# PC O-36:6

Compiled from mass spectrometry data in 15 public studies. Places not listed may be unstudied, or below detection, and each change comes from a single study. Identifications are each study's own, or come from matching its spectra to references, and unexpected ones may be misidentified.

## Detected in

blood plasma (Homo sapiens) | 3 studies
skeletal muscle (Danio rerio) | 1 study
blood serum (Homo sapiens) | 1 study
MIA PaCa-2 cells (Homo sapiens) | 1 study
adrenal gland (Mus musculus) | 1 study
feces (Mus musculus) | 1 study
kidney (Mus musculus) | 1 study
skeletal muscle (Mus musculus) | 1 study
small intestine (Mus musculus) | 1 study
testis (Mus musculus) | 1 study
epididymal adipose tissue (Mus musculus) | 1 study
retina (Mus musculus) | 1 study
liver (Mus musculus) | 1 study
lung (Mus musculus) | 1 study
heart (Mus musculus) | 1 study
mPDAC1 cells (Mus musculus) | 1 study
pancreatic cancer cells (Mus musculus) | 1 study
blood plasma (Rattus norvegicus) | 1 study

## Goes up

lauric acid-rich diet vs normal chow, both with vehicle, in plasma of female mice with experimental autoimmune encephalomyelitis: 4.1× (n=9)

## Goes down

diabetic kidney disease vs healthy control, in blood plasma of adult human donors: 2.1× (n=15)
lipid-depleted vs lipid-replete serum, in RPMI, in KrasG12D; Trp53-null mouse pancreatic ductal adenocarcinoma cells (mPDAC1) cultured in RPMI-1640: 1.9× (n=3)
lipid-depleted vs lipid-replete serum, in TIFM, in KrasG12D; Trp53-null mouse pancreatic ductal adenocarcinoma cells (mPDAC1) cultured in TIFM: 1.5× (n=3)